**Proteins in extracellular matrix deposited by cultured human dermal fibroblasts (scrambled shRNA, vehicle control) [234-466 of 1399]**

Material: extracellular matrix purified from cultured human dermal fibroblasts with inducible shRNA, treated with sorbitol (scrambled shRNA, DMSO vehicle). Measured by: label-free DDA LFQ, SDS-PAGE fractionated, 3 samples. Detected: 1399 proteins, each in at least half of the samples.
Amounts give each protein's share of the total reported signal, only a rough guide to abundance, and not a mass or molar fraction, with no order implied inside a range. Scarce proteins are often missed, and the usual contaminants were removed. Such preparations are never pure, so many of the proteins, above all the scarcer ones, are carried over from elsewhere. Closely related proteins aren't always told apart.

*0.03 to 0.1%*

| symbol | usual location |
| --- | --- |
| ACTN1 | cytoplasm and cytoskeleton |
| ACTN4 | nucleus and cytoplasm |
| ACTR3 | cytoplasm and cytoskeleton |
| AGK | mitochondrion |
| ANXA1 | nucleus and cytoplasm |
| ATAD3B | mitochondrion |
| ATP2A2 | endoplasmic reticulum and sarcoplasmic reticulum membrane |
| ATP5F1D | mitochondrion |
| ATP5MF-PTCD1 |  |
| ATP6V0D1 | membrane and lysosome |
| ATP6V1A | cytoplasm and cytosol |
| ATP6V1G1 | apical cell membrane |
| BSG | melanosome and cell membrane |
| BST1 | cell membrane |
| CALR | endoplasmic reticulum and cytoplasm |
| CAPZA2 |  |
| CD81 | cell membrane and basolateral cell membrane |
| CLEC3B | secreted |
| CLIC1 | nucleus and cytoplasm |
| COL12A1 | secreted and extracellular space |
| COL1A1 | secreted and extracellular space |
| COL5A1 | secreted and extracellular space |
| CSPG4 | cell membrane and apical cell membrane |
| CYC1 | mitochondrion |
| DBN1 | cytoplasm and cell projection |
| DHX9 | nucleus and nucleoplasm |
| DLST | mitochondrion and nucleus |
| DPP4 | secreted and cell membrane |
| EIF2S2 | cytoplasm and cytosol |
| EIF4A1 | cytoplasm and perinuclear region |
| ENO1 | cytoplasm and cell membrane |
| ERLIN1 | endoplasmic reticulum |
| FASN | cytoplasm and melanosome |
| GJA1 | cell membrane and cell junction |
| HADHA | mitochondrion |
| HLA-C | cell membrane and endoplasmic reticulum |
| HLA-E | cell membrane and Golgi |
| HNRNPDL | nucleus and cytoplasm |
| HNRNPR | nucleus and microsome |
| HNRNPUL2 | nucleus |
| HSP90AB1 | cytoplasm and melanosome |
| HSPA1B/HSPA1A | cytoplasm and cytoskeleton |
| IKBIP | endoplasmic reticulum |
| ILF2 | nucleus and nucleolus |
| ISG15 | cytoplasm and secreted |
| ITGA2 | membrane |
| ITPR3 | endoplasmic reticulum and cytoplasmic vesicle |
| KTN1 | endoplasmic reticulum |
| LAMTOR1 | lysosome and late endosome membrane |
| LETM1 | mitochondrion |
| LRP1 | cell membrane and membrane |
| LRPPRC | mitochondrion and nucleus |
| LRRC8A | cell membrane and lysosome |
| LTBP1 | secreted and extracellular space |
| MATR3 | nucleus |
| MT-ND5 | mitochondrion |
| MYOF | cell membrane and nucleus |
| NDUFA12 | mitochondrion |
| NDUFA13 | mitochondrion and nucleus |
| NDUFA5 | mitochondrion |
| NDUFB3 | mitochondrion |
| NDUFS2 | mitochondrion |
| NDUFS4 | mitochondrion |
| NEGR1 | cell membrane |
| NPM1 | nucleus and nucleolus |
| OCC1 |  |
| OCIAD1 | endosome |
| OGDH | mitochondrion and nucleus |
| PDIA3 | endoplasmic reticulum and melanosome |
| PIEZO1 | endoplasmic reticulum and cell membrane |
| PLSCR1 | cell membrane and nucleus |
| POTEKP | cytoplasm and cytoskeleton |
| PPIB | virion and endoplasmic reticulum |
| PRNP | cell membrane and Golgi |
| PTX3 | secreted |
| RAB11B/RAB11A | recycling endosome membrane and cytoplasmic vesicle |
| RAB32 | mitochondrion and cytoplasmic vesicle |
| RAB35 | cell membrane and membrane |
| RAB6A | Golgi and cytoplasmic vesicle |
| RAB8A | cell membrane and Golgi |
| RAI14 | cytoplasm and cytoskeleton |
| RAN | nucleus and cytoplasm |
| RAP2B | recycling endosome membrane |
| RPL11 | nucleus and nucleolus |
| RPL17 | cytoplasm |
| RPL27 | cytoplasm and cytosol |
| RPL4 | cytoplasm |
| RPLP0/RPLP0P6 | nucleus and cytoplasm |
| RPS15 | cytoplasm |
| RPS5 | cytoplasm and nucleus |
| SAR1A | endoplasmic reticulum and Golgi |
| SDCBP | cell junction and focal adhesion |
| SEC11A | endoplasmic reticulum |
| SEC61A1 | endoplasmic reticulum |
| SLC1A5 | cell membrane and melanosome |
| STOML2 | cell membrane and mitochondrion |
| STT3A | endoplasmic reticulum |
| SYNE3 | nucleus and rough endoplasmic reticulum |
| TECR | endoplasmic reticulum |
| TLN1 | cell projection and ruffle membrane |
| TMED2 | cytoplasmic vesicle membrane and cytoplasmic vesicle |
| TNS1 | cell surface and cell junction |
| TOMM40 | mitochondrion |
| TOMM40L | mitochondrion |
| TSPO | mitochondrion |
| TUBA4A | cytoplasm and cytoskeleton |
| UQCRB | mitochondrion |
| UTRN | postsynaptic cell membrane and cytoplasm |
| VAPA | endoplasmic reticulum and cell membrane |

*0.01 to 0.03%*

| symbol | usual location |
| --- | --- |
| ABCD3 | peroxisome |
| ACTR2 | cytoplasm and cytoskeleton |
| ALDH18A1 | mitochondrion |
| ALYREF | nucleus and cytoplasm |
| ANO10 | cell membrane |
| ANXA2/ANXA2P2 | secreted and extracellular space |
| ANXA6 | cytoplasm and melanosome |
| ARHGDIA | cytoplasm |
| ARHGEF17 |  |
| ARMC10 | endoplasmic reticulum and mitochondrion |
| ARMCX1 | mitochondrion |
| ARMCX3 | mitochondrion and cytoplasm |
| ARPC1B | cytoplasm and cytoskeleton |
| ARPC2 | cytoplasm and cytoskeleton |
| ARPC3 | cytoplasm and cytoskeleton |
| ATAD1 | mitochondrion and peroxisome |
| ATP5PD | mitochondrion |
| ATP6AP1 | endoplasmic reticulum and cytoplasmic vesicle |
| ATP6V0A1 | cytoplasmic vesicle and clathrin-coated vesicle membrane |
| ATP6V1B2 | apical cell membrane and melanosome |
| ATP6V1D | membrane and cytoplasmic vesicle |
| ATP6V1E1 | apical cell membrane and cytoplasmic vesicle |
| BCAP31 | endoplasmic reticulum |
| BLVRB | cytoplasm |
| BRIX1 | nucleus and nucleolus |
| C1QTNF3 | secreted |
| CACNA2D1 | membrane and cell membrane |
| CALHM5 | membrane |
| CCDC80 | secreted and extracellular space |
| CD47 | cell membrane |
| CDK17 |  |
| CEMIP | nucleus and cytoplasm |
| CLDN11 | cell junction and tight junction |
| CNTN3 | cell membrane |
| COL16A1 | secreted and extracellular space |
| COX5A | mitochondrion |
| COX7A2 | mitochondrion |
| CYB5B | mitochondrion |
| DERL1 | endoplasmic reticulum |
| DLD | mitochondrion and nucleus |
| DYNC1H1 | cytoplasm and cytoskeleton |
| EMC3 | endoplasmic reticulum |
| ESYT1 | endoplasmic reticulum and cell membrane |
| FKBP8 | mitochondrion |
| GALNT2 | Golgi and secreted |
| GLIPR2 | Golgi |
| HACD3 | endoplasmic reticulum |
| HADHB | mitochondrion and endoplasmic reticulum |
| HMOX1 | endoplasmic reticulum |
| HNRNPA3 | nucleus |
| HNRNPK | cytoplasm and nucleus |
| HSP90B1 | endoplasmic reticulum and sarcoplasmic reticulum lumen |
| ICAM1 | membrane |
| IFIT1 | cytoplasm |
| IGF2R | Golgi and endosome membrane |
| IPO5 | cytoplasm and nucleus |
| IQGAP1 | cell membrane and nucleus |
| ITGAV | cell membrane and cell junction |
| LDHB | cytoplasm and mitochondrion |
| LMAN1 | endoplasmic reticulum and Golgi |
| LMAN2 | endoplasmic reticulum and Golgi |
| LMO7 |  |
| LRRC59 | microsome membrane and endoplasmic reticulum |
| MFGE8 | membrane and secreted |
| MPRIP | cytoplasm and cytoskeleton |
| MRPL4 | mitochondrion |
| MVP | cytoplasm and nucleus |
| MYLK | cytoplasm and cell projection |
| MYO6 | Golgi and nucleus |
| NDUFA10 | mitochondrion |
| NDUFA11 | mitochondrion |
| NDUFA6 | mitochondrion |
| NDUFA9 | mitochondrion |
| NDUFB1 | mitochondrion |
| NDUFV1 | mitochondrion |
| NID2 | secreted and extracellular space |
| NUP98 | nucleus and nuclear pore complex |
| PCBP1 | nucleus and cytoplasm |
| PLPP1 | cell membrane and apical cell membrane |
| PRELP | secreted and extracellular space |
| PTK7 | membrane and cell junction |
| RAB10 | cytoplasmic vesicle membrane and Golgi |
| RAB18 | endoplasmic reticulum and Golgi |
| RHOA | cell membrane and cytoplasm |
| RPL13A/RPL13AP3 | cytoplasm |
| RPL14 | cytoplasm |
| RPL21 | cytoplasm and cytosol |
| RPL24 | cytoplasm |
| RPL8 | cytoplasm |
| RPS27L |  |
| RPS6 | cytoplasm and nucleus |
| RPS9 | cytoplasm and nucleus |
| RPSA | cell membrane and cytoplasm |
| RRAS2 | cell membrane and Golgi |
| RSL1D1 | nucleus and nucleolus |
| SCARB2 | lysosome |
| SERPINE2 | secreted and extracellular space |
| SERPINH1 | endoplasmic reticulum |
| SFXN1 | mitochondrion |
| SGCD | cell membrane and sarcolemma |
| SLC25A13 | mitochondrion |
| SLC2A1 | cell membrane and melanosome |
| SLC3A2 | apical cell membrane and cell membrane |
| SOAT1 | endoplasmic reticulum |
| SP100 | nucleus and pml body |
| SPCS3 | endoplasmic reticulum |
| SQOR | mitochondrion |
| STEAP2 | endosome membrane and cell membrane |
| STX12 | endosome membrane and Golgi |
| SUN2 | nucleus and endosome membrane |
| SYNCRIP | cytoplasm and microsome |
| SYNE1 | nucleus and cytoplasm |
| SYPL1 | cytoplasmic vesicle membrane and melanosome |
| TAP1 | endoplasmic reticulum |
| TCIRG1 | membrane |
| TMEM11 | mitochondrion |
| TMEM165 | Golgi |
| TMEM33 | endoplasmic reticulum and melanosome |
| TMEM63A | lysosome and early endosome membrane |
| TOMM70 | mitochondrion |
| TRPM4 | cell membrane and endoplasmic reticulum |
| YES1 | cell membrane and cytoplasm |
| YWHAZ | cytoplasm and melanosome |
| ZMPSTE24 | endoplasmic reticulum and nucleus |